**Chd4, Chromodomain-helicase-DNA-binding protein 4 in Rattus norvegicus**

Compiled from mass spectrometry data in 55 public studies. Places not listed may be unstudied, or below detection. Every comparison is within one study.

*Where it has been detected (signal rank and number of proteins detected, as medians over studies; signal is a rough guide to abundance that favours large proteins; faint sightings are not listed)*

• R28 cells  #94 of 4200 (1 study)
• heart primordium  #230 of 7200 (1 study)
• neurointermediate lobe of pituitary  #320 of 7400 (2 studies, 270 to 370)
• primitive heart tube  #340 of 7100 (1 study)
• INS-1 cells  #400 of 5000 (1 study)
• thymus  #360 of 3800 (1 study)
• INS-1E cells  #540 of 6300 (2 studies, 250 to 840)
• RCS cells  #470 of 3400 (1 study)
• astrocytes  #510 of 3700 (1 study)
• oligodendrocyte precursor cells  #510 of 3400 (1 study)
• cortical neurons  #1000 of 4700 (1 study)
• Sertoli cells  #1000 of 4400 (1 study)
• lung  #1400 of 7600 (2 studies, 1200 to 1500)
• cardiomyocyte-neuron co-culture  #820 of 2500 (1 study)
• spermatocytes  #1200 of 4300 (1 study)
• NR8383 cells  #1500 of 6000 (1 study)
• PC12 cells  #1300 of 3700 (2 studies, 1100 to 1400)
• kidney  #1800 of 7300 (3 studies, 1700 to 2800)
• glomerulus  #1700 of 6200 (1 study)
• right atrium  #1600 of 5700 (1 study)
• heart  #1700 of 6400 (3 studies, 1300 to 3100)
• left ventricle  #1600 of 5400 (1 study)
• right ventricle  #1600 of 5300 (1 study)
• bone marrow mesenchymal stromal cells  #1900 of 7300 (1 study)
• left atrium  #1700 of 5600 (1 study)
• spinal cord  #1900 of 6700 (2 studies, 1200 to 2600)
• spermatids  #1600 of 4200 (1 study)
• kidney tubules  #1900 of 5900 (1 study)
• cardiomyocytes  #1600 of 4000 (3 studies, 800 to 2200)
• testis  #1700 of 4400 (2 studies, 1300 to 2200)
• cultured neuronal cells  #2100 of 6300 (1 study)
• atrial cardiomyocytes  #1800 of 4400 (1 study)
• cerebellum molecular layer  #2000 of 5100 (1 study)
• hippocampus  #2400 of 6800 (4 studies, 1400 to 3900)
• skeletal muscle  #1800 of 3400 (1 study)
• prostate  #1900 of 3900 (1 study)
• liver  #2000 of 3700 (7 studies, 460 to 2500)
• cerebellar white matter  #2300 of 4900 (1 study)
• nucleus accumbens  #2600 of 5900 (2 studies, 1400 to 3700)
• frontal cortex  #2600 of 5800 (2 studies, 2500 to 2600)
• medial prefrontal cortex  #2300 of 4500 (1 study)
• submandibular gland  #2800 of 4700 (1 study)
• trigeminal ganglion  #3100 of 4800 (1 study)
• medial amygdala  #3100 of 4500 (1 study)

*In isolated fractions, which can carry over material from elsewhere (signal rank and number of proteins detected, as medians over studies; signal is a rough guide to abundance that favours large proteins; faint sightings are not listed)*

• INS-1E cells, nucleus  #200 of 9300 (1 study)
• L6 myoblasts, membranes  #470 of 6200 (1 study)
• INS-1E cells, membranes  #770 of 9300 (1 study)

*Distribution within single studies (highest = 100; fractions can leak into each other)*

• fractions of INS-1E cells: nucleus 100, membranes 13, whole 12, cytoplasm 1

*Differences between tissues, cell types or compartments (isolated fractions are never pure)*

• cardiac fibroblasts vs cardiomyocytes — Rattus norvegicus — 3.1x lower (n=3)
• cytoplasm vs total lysate — Rattus norvegicus INS-1E cells — 16x lower (n=3)
• nucleus vs total lysate — Rattus norvegicus INS-1E cells — 7.9x higher (n=3)

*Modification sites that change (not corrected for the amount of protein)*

• S1524 phosphorylation (E9PU01): AICAR and A-769662 vs untreated — differentiated rat L6 myotubes — 56x lower (n=3)
• S1528 phosphorylation (E9PU01): hyperosmotic stress vs untreated — differentiated rat L6 myotubes — 1.9x higher (n=3)
• S78 phosphorylation (E9PU01): myocardial hypertrophy and fibrosis model vs control — rat cardiac cells in an in vitro model of myocardial hypertrophy and fibrosis — 1.5x lower (n=3)
• T1542 phosphorylation (E9PU01): DNP vs untreated — differentiated rat L6 myotubes — quantified only in DNP (n=4)